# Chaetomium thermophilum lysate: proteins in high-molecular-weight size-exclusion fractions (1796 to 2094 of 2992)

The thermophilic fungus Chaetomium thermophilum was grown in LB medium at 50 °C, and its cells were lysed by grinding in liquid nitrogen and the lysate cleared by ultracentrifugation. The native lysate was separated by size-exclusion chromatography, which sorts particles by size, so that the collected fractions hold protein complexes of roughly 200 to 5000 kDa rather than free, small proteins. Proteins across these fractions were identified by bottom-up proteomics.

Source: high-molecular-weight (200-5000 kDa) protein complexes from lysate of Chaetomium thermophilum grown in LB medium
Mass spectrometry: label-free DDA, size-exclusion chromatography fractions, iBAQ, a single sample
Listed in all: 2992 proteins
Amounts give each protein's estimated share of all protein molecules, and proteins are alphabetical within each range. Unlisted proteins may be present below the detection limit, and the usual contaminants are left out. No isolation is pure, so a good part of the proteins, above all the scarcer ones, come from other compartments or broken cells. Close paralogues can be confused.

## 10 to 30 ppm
gene	protein id	protein
COQ3	G0S8Y6	Ubiquinone biosynthesis O-methyltransferase, mitochondrial
COQ4	G0S1C7	4-hydroxy-3-methoxy-5-polyprenylbenzoate decarboxylase
CTHT_0000080	G0RXR1	Protein kinase domain-containing protein
CTHT_0000170	G0RXS0	Uncharacterized protein
CTHT_0000240	G0RXS7	Fatty acid desaturase domain-containing protein
CTHT_0000390	G0RXU2	CTP synthase
CTHT_0001660	G0RZ45	Uncharacterized protein
CTHT_0002050	G0RZ83	RRM domain-containing protein
CTHT_0003120	G0RZI9	Uncharacterized protein
CTHT_0003620	G0RZN7	non-specific serine/threonine protein kinase
CTHT_0004290	G0RZV0	Uncharacterized protein
CTHT_0004320	G0RZV3	N-acetylmuramoyl-L-alanine amidase
CTHT_0004540	G0RXW6	Putative transporter protein
CTHT_0005290	G0RY38	peptidylprolyl isomerase
CTHT_0005670	G0RY73	non-specific serine/threonine protein kinase
CTHT_0005890	G0RY94	DDB1- and CUL4-associated factor 13
CTHT_0006440	G0RYE8	Uncharacterized protein
CTHT_0006460	G0RYF0	Prefoldin subunit 4
CTHT_0006520	G0RYF6	Nucleolar protein 58
CTHT_0006800	G0RYI3	Transcription initiation factor TFIID subunit 13
CTHT_0007310	G0RYN4	non-specific serine/threonine protein kinase
CTHT_0007540	G0RYQ7	Putative inorganic phosphate transporter protein
CTHT_0007550	G0RYQ8	DNA repair protein RAD14
CTHT_0008150	G0RZZ3	Beige protein homolog 1
CTHT_0008340	G0S010	tRNA-specific adenosine-34 deaminase subunit tad3-like protein
CTHT_0008560	G0S032	Long-chain fatty acid CoA ligase-like protein
CTHT_0008620	G0S038	GTP-binding protein
CTHT_0008770	G0S052	Uncharacterized protein
CTHT_0008800	G0S055	type I protein arginine methyltransferase
CTHT_0008930	G0S068	DUF7905 domain-containing protein
CTHT_0008960	G0S071	Exonuclease domain-containing protein
CTHT_0009250	G0S097	GPN-loop GTPase 3
CTHT_0009930	G0S0G4	Protein transport protein SFT2
CTHT_0010010	G0S0H2	WD40 repeat-containing protein
CTHT_0010020	G0S0H3	Zn(2)-C6 fungal-type domain-containing protein
CTHT_0010280	G0S0J9	Ribosomal protein L9 domain-containing protein
CTHT_0010480	G0S0L9	Putative actin binding protein
CTHT_0011860	G0S102	Valine--tRNA ligase, mitochondrial
CTHT_0012080	G0S123	Transmembrane protein
CTHT_0012420	G0S157	Autophagy-related protein 29
CTHT_0012480	G0S163	5'-3' RNA helicase-like protein
CTHT_0013140	G0S1C8	SET domain-containing protein
CTHT_0013170	G0S1D1	2-methylcitrate dehydratase-like protein
CTHT_0013230	G0S1D7	Non-structural maintenance of chromosomes element 4
CTHT_0013270	G0S1E1	E2 ubiquitin-conjugating enzyme
CTHT_0013340	G0S1E8	Nitrogen regulatory protein areA GATA-like domain-containing protein
CTHT_0013420	G0S1F6	Transaldolase
CTHT_0015200	G0S1X6	Bromo domain-containing protein
CTHT_0015420	G0S1Z7	AP complex subunit sigma
CTHT_0015700	G0S221	hydroxymethylglutaryl-CoA lyase
CTHT_0016000	G0S251	WD40 repeat-containing protein
CTHT_0016120	G0S263	Polynucleotide 5'-hydroxyl-kinase GRC3
CTHT_0016600	G0S2B0	tRNA (guanine(9)-N1)-methyltransferase
CTHT_0017450	G0S2J5	Translation initiation factor IF-2, mitochondrial
CTHT_0017550	G0S2K5	Putative phosphatidylinositol transporter protein
CTHT_0019630	G0S347	Uncharacterized protein
CTHT_0020110	G0S389	Anaphase-promoting complex-like protein
CTHT_0020120	G0S390	Vps41 beta-propeller domain-containing protein
CTHT_0021050	G0S3H4	Acyltransferase MbtK/IucB-like conserved domain-containing protein
CTHT_0021190	G0S8B9	WW domain-containing protein
CTHT_0021810	G0S3M7	Acyltransferase 3 domain-containing protein
CTHT_0022510	G0S4E3	Fcf2 pre-rRNA processing C-terminal domain-containing protein
CTHT_0022520	G0S4E4	Core Histone H2A/H2B/H3 domain-containing protein
CTHT_0022590	G0S4F1	1-phosphatidylinositol 4-kinase
CTHT_0023400	G0S4S9	Serine/threonine-protein kinase Tel1
CTHT_0023520	G0S4U1	SET domain-containing protein
CTHT_0023700	G0S512	RNA helicase
CTHT_0023720	G0S514	Phosphoinositide phospholipase C
CTHT_0023930	G0S534	GDP-mannose transporter
CTHT_0024050	G0S546	Isochorismatase-like domain-containing protein
CTHT_0024460	G0S5D9	Uncharacterized protein
CTHT_0024520	G0S5E5	Dephospho-CoA kinase-like protein
CTHT_0024740	G0S5L9	Xaa-Pro aminopeptidase
CTHT_0024890	G0S5N4	Uncharacterized protein
CTHT_0024910	G0S5N6	Uncharacterized protein
CTHT_0025270	G0S5X5	C2H2-type domain-containing protein
CTHT_0025780	G0S678	Centromere-binding protein 1-like protein
CTHT_0025820	G0S682	Uncharacterized protein
CTHT_0026580	G0S6K9	Transmembrane GTPase-like protein
CTHT_0026680	G0S6L9	Metallo-beta-lactamase domain-containing protein
CTHT_0026690	G0S6M0	methionine--tRNA ligase
CTHT_0026780	G0S6M9	Mitochondrial-processing peptidase subunit alpha
CTHT_0026920	G0S6U6	Putative universal stress protein
CTHT_0027460	G0S752	SAM-dependent MTase RsmB/NOP-type domain-containing protein
CTHT_0027850	G0S791	DUF4048 domain-containing protein
CTHT_0027870	G0S793	Histone-lysine N-methyltransferase, H3 lysine-4 specific
CTHT_0028390	G0S7J7	Cytochrome c oxidase subunit 6, mitochondrial
CTHT_0028520	G0S7R2	High-temperature-induced dauer-formation protein
CTHT_0028560	G0S7R6	Vacuolar protein sorting-associated protein 54
CTHT_0028840	G0S7U4	Putative FAD binding protein
CTHT_0028970	G0S810	Translation initiation factor 3 C-terminal domain-containing protein
CTHT_0029000	G0S813	BOD1/SHG1 domain-containing protein
CTHT_0029230	G0S835	Dipeptidase
CTHT_0029860	G0S8H1	Putative nonsense-mediated protein
CTHT_0030090	G0S3P1	Protein-serine/threonine kinase
CTHT_0030290	G0S3Q9	Zinc finger domain-containing protein
CTHT_0030680	G0S447	peptidylprolyl isomerase
CTHT_0030850	G0S463	ATP-dependent RNA helicase
CTHT_0031440	G0S4L6	C2H2-type domain-containing protein
CTHT_0031560	G0S4M7	Adenosylhomocysteinase
CTHT_0032060	G0S4Y0	SET domain-containing protein
CTHT_0032220	G0S4Z6	Uncharacterized protein
CTHT_0032510	G0S575	ATP-dependent DNA helicase II subunit 1
CTHT_0032950	G0S5H2	Sm domain-containing protein
CTHT_0033000	G0S5H7	Structural maintenance of chromosomes protein
CTHT_0033360	G0S5R6	Cell morphogenesis protein (PAG1)-like protein
CTHT_0033500	G0S5T0	Xylanolytic transcriptional activator regulatory domain-containing protein
CTHT_0033600	G0S5U0	GTPase-activating protein for-like protein
CTHT_0033670	G0S5U7	DUF676 domain-containing protein
CTHT_0033710	G0S5V0	RNA recognition motif-containing protein
CTHT_0033990	G0S631	Uncharacterized protein
CTHT_0034620	G0S6E4	Mitochondrial import receptor subunit TOM20
CTHT_0034830	G0S6G4	Uncharacterized protein
CTHT_0034850	G0S6G6	Vacuolar import and degradation protein
CTHT_0035210	G0S6Q4	Metallo-beta-lactamase domain-containing protein
CTHT_0036180	G0S7A7	H/ACA ribonucleoprotein complex non-core subunit NAF1
CTHT_0036220	G0S7B1	DUF803 domain membrane protein
CTHT_0036620	G0S7K3	Putative suppressor of profilin protein
CTHT_0036760	G0S7L5	PCI domain-containing protein
CTHT_0036770	G0S7L6	Putative phosphoinositide binding protein
CTHT_0037130	G0S7Q1	Alpha-1,2-mannosyltransferase-like protein
CTHT_0037990	G0S891	THO complex subunit 2
CTHT_0038530	G0S8L7	Ion channel-like protein
CTHT_0038870	G0S3U3	Uncharacterized protein
CTHT_0039040	G0S3V7	KRR1 small subunit processome component
CTHT_0040230	G0S8T1	WSC domain-containing protein
CTHT_0041290	G0SA78	RNA helicase
CTHT_0041800	G0SAC6	Arsenite methyltransferase
CTHT_0041910	G0SAD7	DNA-directed RNA polymerase subunit
CTHT_0042310	G0SAH5	Autophagy-related protein 13
CTHT_0042730	G0SAL7	Electron transfer flavoprotein-ubiquinone oxidoreductase
CTHT_0044130	G0S909	Putative chromatin structure-remodeling complex protein
CTHT_0044330	G0S929	Nicotinamide-nucleotide adenylyltransferase
CTHT_0044910	G0S984	Putative leucine-rich protein
CTHT_0045140	G0S9A6	non-specific serine/threonine protein kinase
CTHT_0046030	G0S9I7	Putative U3 small nucleolar ribonucleoprotein protein
CTHT_0046190	G0S9K3	Uncharacterized protein
CTHT_0046680	G0S9Q0	Uncharacterized protein
CTHT_0047170	G0S9U1	Transcription initiation factor TFIID subunit 8
CTHT_0047420	G0S9W5	Iron-sulfur cluster assembly protein
CTHT_0047850	G0SAU8	F-box domain-containing protein
CTHT_0048240	G0SAY5	Uncharacterized protein
CTHT_0048410	G0SB02	Importin N-terminal domain-containing protein
CTHT_0052200	G0SDL4	U3 small nucleolar ribonucleoprotein protein IMP3
CTHT_0052340	G0SDM8	Pre-mRNA-splicing factor SPF27
CTHT_0053810	G0SBJ6	Condensin complex subunit 2
CTHT_0053930	G0SBK7	Prefoldin subunit 2
CTHT_0054400	G0SBQ4	ATPase inhibitor, mitochondrial
CTHT_0054760	G0SBT9	non-specific serine/threonine protein kinase
CTHT_0055060	G0SBW8	mitochondrial processing peptidase
CTHT_0055150	G0SBX6	homoisocitrate dehydrogenase
CTHT_0055820	G0SC39	non-specific serine/threonine protein kinase
CTHT_0056150	G0SC70	Uncharacterized protein
CTHT_0056580	G0SCB0	Trehalase
CTHT_0056600	G0SCB2	histone acetyltransferase
CTHT_0056910	G0SCE3	Protein CSN12 homolog
CTHT_0057270	G0SCH7	GTPase-activator protein for rho-like GTPases-like protein
CTHT_0057680	G0SCL7	Nab2-like CCCH zinc finger domain-containing protein
CTHT_0058160	G0SCR5	BTB domain-containing protein
CTHT_0058210	G0SCS0	Peptidyl-prolyl cis-trans isomerase
CTHT_0058270	G0SCS6	DUF7624 domain-containing protein
CTHT_0058360	G0SCT5	Methyltransferase-like protein
CTHT_0058410	G0SCU0	1-phosphatidylinositol-3-phosphate 5-kinase
CTHT_0058820	G0SCY5	Uncharacterized protein
CTHT_0059200	G0SD74	Chromatin assembly factor 1-like protein
CTHT_0059240	G0SD78	thioredoxin-disulfide reductase (NADPH)
CTHT_0059740	G0SEU5	Mitochondrial exoribonuclease II-like protein
CTHT_0059770	G0SEU8	Nitrogen regulatory protein areA GATA-like domain-containing protein
CTHT_0059970	G0SEW8	Trafficking protein particle complex II-specific subunit 65 IgD3 domain-containing protein
CTHT_0059990	G0SEX0	DNA polymerase epsilon subunit D
CTHT_0060340	G0SF04	Uncharacterized protein
CTHT_0060770	G0SF46	DUF3835 domain-containing protein
CTHT_0060940	G0SF63	protein-histidine N-methyltransferase
CTHT_0061260	G0SF95	Putative inositol polyphosphate protein
CTHT_0061300	G0SF99	Putative transcription factor
CTHT_0062100	G0SE18	CP-type G domain-containing protein
CTHT_0062150	G0SE23	Malic enzyme-like protein
CTHT_0062460	G0SE52	Flavoprotein domain-containing protein
CTHT_0062650	G0SE67	Uncharacterized protein
CTHT_0063370	G0SED6	Autophagy-related protein 2
CTHT_0063520	G0SEF1	thioredoxin-dependent peroxiredoxin
CTHT_0063550	G0SEF4	Uncharacterized protein
CTHT_0063630	G0SEG1	RNI-like protein
CTHT_0063730	G0SEH1	Uncharacterized protein
CTHT_0063970	G0SEJ5	Mannose-1-phosphate guanyltransferase
CTHT_0064100	G0SEK8	Transcription factor BYE1
CTHT_0064310	G0SEM8	Late endosomal/lysosomal adaptor and MAPK and MTOR activator-like protein
CTHT_0064830	G0SG29	LYR motif-containing protein Cup1-like N-terminal domain-containing protein
CTHT_0065290	G0SG73	Putative phospholipase
CTHT_0065960	G0SGD8	Uncharacterized protein
CTHT_0067670	G0SGV1	Checkpoint protein
CTHT_0067770	G0SGW1	Zinc finger domain-containing protein
CTHT_0068550	G0SH36	Mitochondrial NADH kinase-like protein
CTHT_0068570	G0SH38	Uncharacterized protein
CTHT_0069650	G0SHD6	DNA polymerase alpha subunit B
CTHT_0070120	G0SHI3	UDENN domain-containing protein
CTHT_0071360	G0SFM3	Hmp-phosphate kinase (HMP-P kinase)-like protein
CTHT_0072560	G0SFY2	Peptidase C14 caspase domain-containing protein
CTHT_0073480	G0SHV2	DNA repair exonuclease-like protein
CTHT_0073510	G0SHV5	Succinate-semialdehyde dehydrogenase
CTHT_0073780	G0SHY1	Uncharacterized protein
CTHT_0074170	G0SI18	AAA+ ATPase domain-containing protein
CTHT_0074550	G0SI54	Nineteen complex-related protein 2-domain-containing protein
CTHT_0074690	G0SI67	Uncharacterized protein
DUO1	G0SAN7	DASH complex subunit DUO1
G0S3G5	G0S3G5	
MRE11	G0RYR3	Double-strand break repair protein MRE11
NUP57	G0S0R2	Nucleoporin NUP57
UTP11	G0SF32	U3 small nucleolar RNA-associated protein 11

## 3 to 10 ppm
gene name	protein id	protein
AHP1	G0S1P8	Peroxiredoxin AHP1
CTHT_0000610	G0RYU5	Uncharacterized protein
CTHT_0001860	G0RZ65	very-long-chain enoyl-CoA reductase
CTHT_0002210	G0RZ99	U three protein 7
CTHT_0002480	G0RZC5	Uncharacterized protein
CTHT_0002620	G0RZD9	Uncharacterized protein
CTHT_0003900	G0RZR5	von Willebrand domain-containing protein
CTHT_0004340	G0RZV4	t-SNARE coiled-coil homology domain-containing protein
CTHT_0006530	G0RYF7	V-type proton ATPase subunit
CTHT_0008760	G0S051	Vesicular-fusion protein sec17-like protein
CTHT_0009830	G0S0F4	Golgi apparatus membrane protein TVP23
CTHT_0011180	G0S0T6	Zinc finger domain-containing protein
CTHT_0011330	G0S0V1	tRNA-specific adenosine deaminase-like protein
CTHT_0011400	G0S0V7	Putative response regulator protein
CTHT_0011530	G0S0X0	Putative GDP-GTP exchange factor
CTHT_0012170	G0S132	Uncharacterized protein
CTHT_0013040	G0S1B8	RRM domain-containing protein
CTHT_0013370	G0S1F1	Zinc finger PHD-type domain-containing protein
CTHT_0014060	G0S1L8	Coenzyme Q-binding protein COQ10 START domain-containing protein
CTHT_0014820	G0S1U2	RNA 3'-terminal phosphate cyclase domain-containing protein
CTHT_0016860	G0S2D6	Putative eukaryotic translation initiation factor
CTHT_0017570	G0S2K7	Uncharacterized protein
CTHT_0020090	G0S387	U3 snoRNP protein
CTHT_0020180	G0S394	G-patch domain-containing protein
CTHT_0022200	G0S415	DMAP1-binding domain-containing protein
CTHT_0023130	G0S4Q2	Putative bud site selection protein
CTHT_0023340	G0S4S3	glycine--tRNA ligase
CTHT_0024080	G0S549	Uncharacterized protein
CTHT_0025230	G0S5X1	Uncharacterized protein
CTHT_0025520	G0S600	F-box domain-containing protein
CTHT_0026770	G0S6M8	FHA domain-containing protein
CTHT_0027230	G0S6X7	SH3 domain-containing protein
CTHT_0029180	G0S830	Glutathione peroxidase
CTHT_0030300	G0S3R0	F-box domain-containing protein
CTHT_0030760	G0S455	non-specific serine/threonine protein kinase
CTHT_0030800	G0S459	Uncharacterized protein
CTHT_0033980	G0S630	tRNA nucleotidyltransferase-like protein
CTHT_0034560	G0S6D8	GPN-loop GTPase 2
CTHT_0036230	G0S7B2	Transcriptional adapter 2
CTHT_0037250	G0S7W7	Acylglycerone-phosphate reductase-like protein
CTHT_0037390	G0S7Y0	Inclusion body clearance protein IML2
CTHT_0037530	G0S7Z3	Transmembrane 9 superfamily member
CTHT_0037920	G0S884	Zn(2)-C6 fungal-type domain-containing protein
CTHT_0039380	G0S495	Ribosome biogenesis protein NOP53
CTHT_0039690	G0S4C5	Aminoglycoside phosphotransferase domain-containing protein
CTHT_0040490	G0S9Z9	SGF29 C-terminal domain-containing protein
CTHT_0041750	G0SAC2	non-specific serine/threonine protein kinase
CTHT_0042150	G0SAG1	alpha-1,2-Mannosidase
CTHT_0042340	G0SAH8	Uncharacterized protein
CTHT_0042610	G0SAK5	Putative rangtp-binding protein
CTHT_0043300	G0SAS3	Hedgehog receptor-like protein
CTHT_0044680	G0S961	Protein YOP1
CTHT_0045130	G0S9A5	GOLD domain-containing protein
CTHT_0046690	G0S9Q1	polynucleotide adenylyltransferase
CTHT_0048270	G0SAY8	Uncharacterized protein
CTHT_0051210	G0SDB7	NIMA interactive protein
CTHT_0051540	G0SDE9	INO80 complex subunit 4
CTHT_0051870	G0SDI1	GOLD domain-containing protein
CTHT_0051980	G0SDJ2	U3 small nucleolar RNA-associated protein 25
CTHT_0053180	G0SDW0	Nucleolar complex protein 14
CTHT_0054660	G0SBS9	Uncharacterized protein
CTHT_0054710	G0SBT4	Putative GTPase activating protein
CTHT_0055100	G0SBX1	Nucleolar GTP-binding protein 2
CTHT_0056760	G0SCC8	Putative fkbp12-associated protein
CTHT_0057550	G0SCK4	Uncharacterized protein
CTHT_0057970	G0SCP6	Succinate dehydrogenase [ubiquinone] flavoprotein subunit, mitochondrial
CTHT_0059170	G0SD71	F-box domain-containing protein
CTHT_0059190	G0SD73	Putative ATP-binding cassette (ABC) transporter protein
CTHT_0060030	G0SEX4	Nuclear localization protein
CTHT_0060590	G0SF28	Putative zinc/cadmium resistance protein
CTHT_0061280	G0SF97	CID domain-containing protein
CTHT_0061580	G0SFC7	Putative F-box protein
CTHT_0062270	G0SE35	tRNA pseudouridine(55) synthase
CTHT_0062470	G0SE53	Tetratricopeptide SHNi-TPR domain-containing protein
CTHT_0063320	G0SED1	Putative spindle pole body component alp6 protein
CTHT_0063880	G0SEI6	Mitogen-activated protein kinase
CTHT_0063960	G0SEJ4	GTPase-like protein
CTHT_0064320	G0SEM9	Dynactin subunit 5
CTHT_0064880	G0SG34	GYF domain-containing protein
CTHT_0065500	G0SG92	NTF2 domain-containing protein
CTHT_0066210	G0SGG1	Metalloendopeptidase-like protein
CTHT_0066920	G0SGN0	non-specific serine/threonine protein kinase
CTHT_0067910	G0SGX5	Protein CASP
CTHT_0068340	G0SH16	Protein kinase domain-containing protein
CTHT_0069570	G0SHC8	Translocon Sec61/SecY plug domain-containing protein
CTHT_0070310	G0SHK2	Condensin complex subunit 3-like protein
CTHT_0070440	G0SHL3	Uncharacterized protein
CTHT_0071400	G0SFM7	PB1 domain-containing protein
CTHT_0071590	G0SFP4	RRM domain-containing protein
CTHT_m000310	G1DJA1	Cytochrome c oxidase subunit 2